RpS17 (Small ribosomal subunit protein eS17) in Drosophila melanogaster

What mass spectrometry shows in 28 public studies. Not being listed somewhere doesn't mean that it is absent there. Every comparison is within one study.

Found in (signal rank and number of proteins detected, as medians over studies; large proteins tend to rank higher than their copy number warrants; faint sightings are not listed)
testis — #130 of 5700 (1 study)
male accessory gland — #150 of 1500 (1 study)
S2 cells — #150 of 1400 (1 study)
S2 cells (Drosophila melanogaster with Cricket paralysis virus) — #160 of 1400 (1 study)
whole body — #360 of 4900 (2 studies, 320 to 400)
S2R+ cells — #370 of 4200 (1 study)
trachea — #150 of 700 (1 study)
prepupa — #590 of 6900 (1 study)
female reproductive tract — #300 of 1700 (1 study)
larva — #520 of 5100 (2 studies, 150 to 890)
head — #500 of 4600 (4 studies, 180 to 770)
flight muscle — #380 of 2200 (1 study)
midgut — #370 of 1400 (3 studies, 360 to 380)
preblastoderm embryo extract — #650 of 2500 (1 study)
embryo — #1000 of 1600 (1 study)

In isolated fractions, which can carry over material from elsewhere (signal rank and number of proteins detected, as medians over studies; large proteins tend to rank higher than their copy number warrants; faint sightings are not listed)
embryo, nucleus — #46 of 3600 (1 study)
L2-4 cells, soluble nuclear extract — #63 of 3800 (1 study)
S2 cells, lipid droplets — #66 of 4100 (1 study)
L2-4 cells, membranes — #81 of 3900 (1 study)
L2-4 cells, final pellet — #79 of 3300 (1 study)
embryo, nuclear matrix — #49 of 1300 (1 study)
L2-4 cells, cytoplasm — #82 of 3300 (1 study)
L2-4 cells, chromatin — #150 of 3400 (1 study)
Kc167 cells, nucleus — #250 of 3600 (1 study)
brain, mitochondria — #210 of 2000 (1 study)

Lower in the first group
Drosophila melanogaster prepupae; Lsp2 knockdown vs control: 1.6-fold (n=6)

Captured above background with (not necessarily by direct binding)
anti-protein A pull-downs from cryo-milled Drosophila melanogaster embryos; NTAP-Ph pull-down vs mock pull-down: 2.1-fold (n=3)
NeutrAvidin pull-downs of biotinylated proteins from fat body of Drosophila melanogaster larvae 6 h after wing imaginal disc ablation; ER BirA*G3-ER vs cytosolic V5-TurboID labeling: 2.2-fold (n=3)
NeutrAvidin pull-downs of biotinylated proteins from fat body of Drosophila melanogaster larvae 0 h after wing imaginal disc ablation; Golgi Mgat2-TurboID vs cytosolic V5-TurboID labeling: 2.6-fold (n=3)
NeutrAvidin pull-downs of biotinylated proteins from fat body of Drosophila melanogaster larvae 0 h after wing imaginal disc ablation; ER BirA*G3-ER vs cytosolic V5-TurboID labeling: 3.2-fold (n=3)
anti-GFP pull-downs from ovaries of transgenic Drosophila melanogaster flies; Vasa-GFP pull-down vs GFP alone: 4.4-fold (n=3)
streptavidin pull-downs of biotinylated proteins from Drosophila S2 cells; dSTING-MiniTurbo pull-down vs EGFP control: 2.2-fold (n=6)

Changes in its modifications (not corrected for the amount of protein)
K107 SUMOylation (diGly remnant on lysine) (P17704): ovaries of adult Drosophila melanogaster, Ni-affinity purified and K-GG enriched; 6xHis-SUMO-TR pull-down vs wild-type control pull-down: quantified only in His-SUMO (n=3)